## Proteins of de-ciliated Tetrahymena thermophila cell bodies [1-237 of 2379]

Tetrahymena thermophila is a free-living ciliate whose surface is covered in hundreds of motile cilia. The cilia were detached by a brief pH shock, and what remains is the de-ciliated cell body, analysed here as a reference for the rest of the cell.

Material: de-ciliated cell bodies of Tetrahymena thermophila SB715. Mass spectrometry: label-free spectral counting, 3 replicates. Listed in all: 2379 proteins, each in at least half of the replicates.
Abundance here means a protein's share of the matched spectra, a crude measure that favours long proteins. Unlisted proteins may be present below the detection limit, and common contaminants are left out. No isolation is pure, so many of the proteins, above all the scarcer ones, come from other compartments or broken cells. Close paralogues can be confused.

| Rank | Gene or accession | Protein | Share (%) |
| --- | --- | --- | --- |
| 1 | EPA1 |  | 1 |
| 2 | EPC1 |  | 0.78 |
| 3 | EEF2 |  | 0.58 |
| 4 | FTT18 |  | 0.57 |
| 5 | TTHERM_01014750 | Chaperone protein DnaK protein folding | 0.56 |
| 6 | TUBB |  | 0.54 |
| 7 | EPB1 |  | 0.54 |
| 8 | HSP90AA1 |  | 0.53 |
| 9 | CHC1 |  | 0.51 |
| 10 | MFE1 |  | 0.41 |
| 11 | PGK1 |  | 0.4 |
| 12 | HSP70 |  | 0.39 |
| 13 | TTHERM_00926980 | Acetyl-CoA acyltransferase | 0.38 |
| 14 | FBPA |  | 0.38 |
| 15 | ACO1-2 |  | 0.37 |
| 16 | TTHERM_00666640 | 3-hydroxyacyl-CoA dehydrogenase fatty acid metabolic process | 0.36 |
| 17 | GNPDA1/2 |  | 0.36 |
| 18 | TUBA |  | 0.35 |
| 19 | SPATA5 |  | 0.35 |
| 20 | HSP60 |  | 0.35 |
| 21 | TTHERM_00420030 | Phosphoenolpyruvate carboxykinase (ATP) (EC 4.1.1.49) gluconeogenesis | 0.35 |
| 22 | TDH1 |  | 0.35 |
| 23 | PGM1 |  | 0.34 |
| 24 | TTHERM_00864870 | MmgE/PrpD family protein | 0.34 |
| 25 | PDI1 |  | 0.31 |
| 26 | TTHERM_00353280 | Adenosylhomocysteinase (EC 3.3.1.1) one-carbon metabolic process | 0.31 |
| 27 | TTHERM_00695650 | AMP-dependent synthetase/ligase | 0.31 |
| 28 | ENO2 |  | 0.3 |
| 29 | LSC2� |  | 0.29 |
| 30 | IDP2� |  | 0.29 |
| 31 | DLD |  | 0.27 |
| 32 | SerH |  | 0.27 |
| 33 | TRS1 |  | 0.27 |
| 34 | VMA1 |  | 0.26 |
| 35 | TTHERM_00302040 | Insulysin, insulin-degrading enzyme | 0.26 |
| 36 | ILS1 |  | 0.25 |
| 37 | TTHERM_00006350 | Uncharacterized protein | 0.25 |
| 38 | UBA1 |  | 0.24 |
| 39 | TTC12/28/31 |  | 0.24 |
| 40 | HSP90 |  | 0.24 |
| 41 | AARS |  | 0.23 |
| 42 | KARS |  | 0.23 |
| 43 | TCB2 |  | 0.23 |
| 44 | HSPA4 |  | 0.22 |
| 45 | TKT1 |  | 0.22 |
| 46 | TTHERM_00151810 | Elongation factor Tu | 0.22 |
| 47 | PDA1 |  | 0.21 |
| 48 | CAND1/2 |  | 0.21 |
| 49 | LRS1 |  | 0.21 |
| 50 | TTHERM_00011440 | Peptidase family M49 protein | 0.21 |
| 51 | SARS |  | 0.21 |
| 52 | TTHERM_00180960 | Transmembrane protein, putative | 0.21 |
| 53 | QARS |  | 0.21 |
| 54 | ACO1-1 |  | 0.2 |
| 55 | ICL1 |  | 0.2 |
| 56 | RRM59 |  | 0.2 |
| 57 | EARS |  | 0.2 |
| 58 | TTHERM_00627000 | SIT4 phosphatase-associated protein regulation of phosphoprotein phosphatase activity | 0.2 |
| 59 | PYK1 |  | 0.2 |
| 60 | TTHERM_00378690 | M20/M25/M40 family peptidase | 0.2 |
| 61 | TFA |  | 0.2 |
| 62 | MRS1 |  | 0.2 |
| 63 | TTHERM_00530750 | Acetyltransferase component of pyruvate dehydrogenase complex (EC 2.3.1.12) pyruvate metabolic process | 0.2 |
| 64 | LSC1 |  | 0.2 |
| 65 | CAGE1 |  | 0.2 |
| 66 | SSA6 |  | 0.2 |
| 67 | EF1A |  | 0.2 |
| 68 | TTHERM_00558300 | Cystathionine beta-synthase (EC 4.2.1.22) cysteine biosynthetic process from serine | 0.2 |
| 69 | TTHERM_00725970 | Group 1 family glycosyltransferase | 0.2 |
| 70 | TTHERM_00550700 | Importin protein protein import into nucleus | 0.2 |
| 71 | TTHERM_00497380 | Zinc-binding dehydrogenase family oxidoreductase | 0.2 |
| 72 | MRNC57 |  | 0.2 |
| 73 | TTHERM_00268070 | Oxoglutarate dehydrogenase (succinyl-transferring) (EC 1.2.4.2) tricarboxylic acid cycle | 0.19 |
| 74 | TTHERM_00047080 | Succinate dehydrogenase [ubiquinone] flavoprotein subunit, mitochondrial (EC 1.3.5.1)" electron transport chain | 0.19 |
| 75 | TTHERM_00962060 | Aldo/keto reductase family oxidoreductase potassium ion transport | 0.19 |
| 76 | TTHERM_00899460 | Peroxisomal 3-ketoacyl-CoA thiolase B | 0.19 |
| 77 | CCCP1 |  | 0.19 |
| 78 | EIF4A |  | 0.19 |
| 79 | VARS1/2 |  | 0.19 |
| 80 | TTHERM_00421060 | Transmembrane protein, putative | 0.18 |
| 81 | TTHERM_00147510 | 3-oxoacid CoA-transferase (EC 2.8.3.5) | 0.18 |
| 82 | NPEPL1/LAP3 |  | 0.18 |
| 83 | TTHERM_01049200 | Glutamate dehydrogenase cellular amino acid metabolic process | 0.18 |
| 84 | TTHERM_00856520 | Cullin family protein ubiquitin-dependent protein catabolic process | 0.18 |
| 85 | CCT3 |  | 0.18 |
| 86 | TTHERM_00335640 | Uncharacterized protein | 0.18 |
| 87 | DARS |  | 0.18 |
| 88 | TTHERM_00193640 | Oxoglutarate dehydrogenase (succinyl-transferring) (EC 1.2.4.2) tricarboxylic acid cycle | 0.18 |
| 89 | NOPP52 |  | 0.18 |
| 90 | EEF1family |  | 0.18 |
| 91 | GRS1 |  | 0.18 |
| 92 | TTHERM_00475080 | Peptidase M1 family aminopeptidase | 0.18 |
| 93 | RRS1 |  | 0.18 |
| 94 | PGI1 |  | 0.17 |
| 95 | TTHERM_00192090 | Aspartate aminotransferase (EC 2.6.1.1) biosynthetic process | 0.17 |
| 96 | TTHERM_00622710 | Pyridine nucleotide-disulfide oxidoreductase | 0.17 |
| 97 | GCN1� |  | 0.17 |
| 98 | TTHERM_00022810 | Phosphoenolpyruvate phosphomutase (EC 5.4.2.9) | 0.17 |
| 99 | TTHERM_00822160 | Delta-1-pyrroline-5-carboxylate dehydrogenase | 0.17 |
| 100 | TTHERM_00729250 | NAD-dependent aldehyde dehydrogenase family protein | 0.17 |
| 101 | PRS1 |  | 0.17 |
| 102 | TTHERM_00185230 | Triosephosphate isomerase (EC 5.3.1.1) gluconeogenesis | 0.17 |
| 103 | TTHERM_00080030 | Heat shock protein HSP90 protein folding | 0.17 |
| 104 | TTHERM_00794020 | Glycine cleavage system P protein (EC 1.4.4.2) glycine catabolic process | 0.17 |
| 105 | TTHERM_00971800 | Uncharacterized protein | 0.17 |
| 106 | CAT1 |  | 0.17 |
| 107 | PABC |  | 0.17 |
| 108 | TTHERM_01002600 | Aldo/keto reductase family oxidoreductase potassium ion transport | 0.16 |
| 109 | TTHERM_00055990 | Enoyl-CoA hydratase/isomerase | 0.16 |
| 110 | TTHERM_00624780 | Xaa-pro aminopeptidase, putative | 0.16 |
| 111 | TTHERM_00237560 | AMP-dependent synthetase/ligase | 0.16 |
| 112 | TTHERM_00579060 | Peptidase M1 family aminopeptidase | 0.16 |
| 113 | MRK1 |  | 0.16 |
| 114 | TGP1 |  | 0.16 |
| 115 | TTHERM_00616340 | Serine/threonine-protein phosphatase 2A 65 kDa regulatory subunit A alpha | 0.16 |
| 116 | CCT2 |  | 0.15 |
| 117 | NARS |  | 0.15 |
| 118 | TTHERM_00151470 | Acyl-CoA dehydrogenase | 0.15 |
| 119 | MDH1 |  | 0.15 |
| 120 | TTHERM_000522989 | Uncharacterized protein | 0.15 |
| 121 | NAP1L1 |  | 0.15 |
| 122 | TTHERM_00048970 | SCP-like extracellular protein | 0.15 |
| 123 | TTHERM_00388400 | Glucokinase glycolytic process | 0.15 |
| 124 | EFhand-10 |  | 0.15 |
| 125 | PSMD2 |  | 0.14 |
| 126 | TTHERM_00442180 | Succinyl-CoA:3-ketoacid-coenzyme A transferase (EC 2.8.3.5) ketone body catabolic process | 0.14 |
| 127 | PGM3 |  | 0.14 |
| 128 | EF1BL1 |  | 0.14 |
| 129 | TTHERM_00059330 | AAA domain protein | 0.14 |
| 130 | NBP35� |  | 0.14 |
| 131 | ACT1 |  | 0.14 |
| 132 | BBC23 |  | 0.14 |
| 133 | TTHERM_01156780 | Probable UDP-N-acetylglucosamine--peptide N-acetylglucosaminyltransferase SPINDLY gibberellic acid mediated signaling pathway | 0.14 |
| 134 | MRNC39 |  | 0.14 |
| 135 | TTHERM_00355370 | Aspartyl aminopeptidase | 0.14 |
| 136 | PSMD1 |  | 0.14 |
| 137 | TTHERM_00558040 | Nucleolar protein 5a ribosome biogenesis | 0.14 |
| 138 | TTHERM_00519810 | Inositol-3-phosphate synthase (EC 5.5.1.4) inositol biosynthetic process | 0.14 |
| 139 | TTHERM_00043910 | Transaldolase (EC 2.2.1.2) carbohydrate metabolic process | 0.14 |
| 140 | TTHERM_00352220 | Peptidase M1 family aminopeptidase | 0.14 |
| 141 | TTHERM_00929520 | UDP-sugar pyrophosphorylase | 0.14 |
| 142 | TTHERM_000160999 | Nucleoside diphosphate kinase (EC 2.7.4.6) CTP biosynthetic process | 0.14 |
| 143 | TTHERM_01084110 | Glutamine synthetase (EC 6.3.1.2) glutamine biosynthetic process | 0.13 |
| 144 | TTHERM_00313320 | Dipeptidyl peptidase 3 (EC 3.4.14.4) (Dipeptidyl aminopeptidase III) (Dipeptidyl peptidase III) | 0.13 |
| 145 | FSF1 |  | 0.13 |
| 146 | ATP2 |  | 0.13 |
| 147 | ENO1 |  | 0.13 |
| 148 | DRP1 |  | 0.13 |
| 149 | TTHERM_00449180 | Transmembrane protein, putative | 0.13 |
| 150 | TTHERM_00131180 | Alix V-shaped domain binding to HIV protein | 0.13 |
| 151 | TTHERM_00715730 | Calpain family cysteine protease | 0.13 |
| 152 | CCT5 |  | 0.12 |
| 153 | CCF12 |  | 0.12 |
| 154 | TTHERM_00299840 | Methylmalonate-semialdehyde dehydrogenase (CoA acylating) (EC 1.2.1.27) | 0.12 |
| 155 | AOS2 |  | 0.12 |
| 156 | TTHERM_00300410 | Obg-like ATPase 1 | 0.12 |
| 157 | TTHERM_00016060 | Short chain dehydrogenase reductase family protein, putative | 0.12 |
| 158 | TCB1 |  | 0.12 |
| 159 | TTHERM_00196200 | Isocitrate dehydrogenase | 0.12 |
| 160 | RANGAD1 |  | 0.12 |
| 161 | TTHERM_01194660 | Elongation factor G, mitochondrial (EF-Gmt) (Elongation factor G 1, mitochondrial) (mEF-G 1) (Elongation factor G1)" mitochondrial translational elongation | 0.12 |
| 162 | TTHERM_00146410 | Elongation factor Tu protein | 0.12 |
| 163 | TTHERM_00263380 | Cytosol aminopeptidase | 0.12 |
| 164 | TTHERM_00218270 | START domain protein | 0.12 |
| 165 | TTHERM_00188670 | Clavaminate synthase-like protein, putative | 0.12 |
| 166 | CAM1 |  | 0.12 |
| 167 | CIT1 |  | 0.12 |
| 168 | TTHERM_00059190 | EF hand protein | 0.12 |
| 169 | TTHERM_00346410 | Nucleoside diphosphate kinase (EC 2.7.4.6) CTP biosynthetic process | 0.12 |
| 170 | TTHERM_01001570 | Adenylate kinase | 0.12 |
| 171 | TTHERM_00813040 | PCI-domain protein | 0.12 |
| 172 | CAGE3 |  | 0.12 |
| 173 | TCP1 |  | 0.12 |
| 174 | TTHERM_00375130 | Methylisocitrate lyase | 0.12 |
| 175 | PSMC2 |  | 0.12 |
| 176 | TTHERM_01308050 | Fumarate hydratase (EC 4.2.1.2) fumarate metabolic process | 0.12 |
| 177 | VMA2 |  | 0.12 |
| 178 | RVB2 |  | 0.12 |
| 179 | TTHERM_01108740 | Insulysin, insulin-degrading enzyme | 0.11 |
| 180 | TTHERM_00290670 | FMN-dependent dehydrogenase | 0.11 |
| 181 | TTHERM_00353460 | Peptidase M1 family aminopeptidase | 0.11 |
| 182 | FARSB |  | 0.11 |
| 183 | GST34 |  | 0.11 |
| 184 | TTHERM_00059340 | Protein phosphatase 2c | 0.11 |
| 185 | TTHERM_00346540 | Polyubiquitin | 0.11 |
| 186 | EIF3B |  | 0.11 |
| 187 | TTHERM_00052470 | AMP-dependent synthetase/ligase | 0.11 |
| 188 | TTHERM_01362500 | IBR domain protein | 0.11 |
| 189 | TTHERM_00338200 | Aldo/keto reductase family oxidoreductase potassium ion transport | 0.11 |
| 190 | TTHERM_00856550 | Prolyl oligopeptidase family protein | 0.11 |
| 191 | TTHERM_00445980 | Metallopeptidase family M24 protein | 0.11 |
| 192 | TGP3 |  | 0.11 |
| 193 | TTHERM_00794530 | Purine nucleoside phosphorylase (EC 2.4.2.1) (Inosine-guanosine phosphorylase) nucleoside metabolic process | 0.11 |
| 194 | AIMP1 |  | 0.11 |
| 195 | GLC3 |  | 0.11 |
| 196 | PSMA6 |  | 0.11 |
| 197 | TTHERM_00378560 | Eukaryotic translation initiation factor 3 subunit 8 | 0.11 |
| 198 | TTHERM_00318570 | Citrate synthase | 0.11 |
| 199 | TTHERM_00773580 | Cytochrome C-like protein | 0.11 |
| 200 | TTN1 |  | 0.11 |
| 201 | TTHERM_00569310 | Glutathione S-transferase, amine-terminal domain protein" glutathione metabolic process | 0.11 |
| 202 | VMA5 |  | 0.11 |
| 203 | TTHERM_00105520 | cGMP-dependent protein kinase (EC 2.7.11.12) | 0.11 |
| 204 | HARS |  | 0.11 |
| 205 | CCT4 |  | 0.11 |
| 206 | TTHERM_00703670 | UTP-glucose-1-phosphate uridylyltransferase | 0.11 |
| 207 | TTHERM_01122730 | von willebrand factor type A domain protein | 0.11 |
| 208 | TTHERM_00227770 | Eukaryotic translation initiation factor 5A positive regulation of translational elongation | 0.11 |
| 209 | TTHERM_01299660 | SCP-2 sterol transfer family protein | 0.11 |
| 210 | TTHERM_00241700 | Iron-sulfur subunit of complex II (EC 1.3.5.1) tricarboxylic acid cycle | 0.1 |
| 211 | DRP2 |  | 0.1 |
| 212 | RAB7 |  | 0.1 |
| 213 | TTHERM_000584709 | Kinase domain protein | 0.1 |
| 214 | NAT1 |  | 0.1 |
| 215 | TTHERM_00486810 | Inosine-5'-monophosphate dehydrogenase | 0.1 |
| 216 | GPM1 |  | 0.1 |
| 217 | TTHERM_00628710 | Mannose-1-phosphate guanyltransferase beta biosynthetic process | 0.1 |
| 218 | TTHERM_00047700 | Ubiquitinyl hydrolase 1 (EC 3.4.19.12) protein deubiquitination | 0.1 |
| 219 | TTHERM_01345770 | Uncharacterized protein | 0.1 |
| 220 | TTHERM_00878160 | Malate synthase (EC 2.3.3.9) glyoxylate cycle | 0.1 |
| 221 | CARS |  | 0.1 |
| 222 | TTHERM_00377330 | Pre-mRNA-processing factor 39 | 0.1 |
| 223 | TTHERM_00189460 | Dual-specificity kinase domain protein | 0.1 |
| 224 | TTHERM_00390040 | Protein-synthesizing GTPase (EC 3.6.5.3) | 0.1 |
| 225 | TTHERM_00727630 | Adenylate kinase | 0.1 |
| 226 | MPK3 |  | 0.1 |
| 227 | TTHERM_00773690 | Adenylosuccinate synthetase (AMPSase) (AdSS) (EC 6.3.4.4) (IMP--aspartate ligase) 'de novo' AMP biosynthetic process | 0.1 |
| 228 | TTHERM_00657230 | Uncharacterized protein | 0.1 |
| 229 | FIM1 |  | 0.1 |
| 230 | TTHERM_00835100 | Uncharacterized protein | 0.1 |
| 231 | TTHERM_00161250 | V-type proton ATPase subunit H | 0.099 |
| 232 | TTHERM_01124100 | AMP-binding enzyme family protein | 0.099 |
| 233 | TTHERM_00853120 | Transmembrane protein, putative | 0.099 |
| 234 | TTHERM_00220690 | Glycosyl hydrolase family 31 protein carbohydrate metabolic process | 0.099 |
| 235 | TTHERM_00028530 | Zinc-binding dehydrogenase family oxidoreductase | 0.099 |
| 236 | APB1 |  | 0.098 |
| 237 | TTHERM_00502220 | PX-SNX8-Mvp1p-like protein | 0.098 |

The epiplasmins EPA1 and EPC1, plate-like proteins of the ciliate's cortical cytoskeleton, rank at the very top, ahead of elongation factor 2, chaperones and tubulins. Many of the other highly ranked proteins are enzymes of fatty acid oxidation, glycolysis and gluconeogenesis, including phosphoenolpyruvate carboxykinase.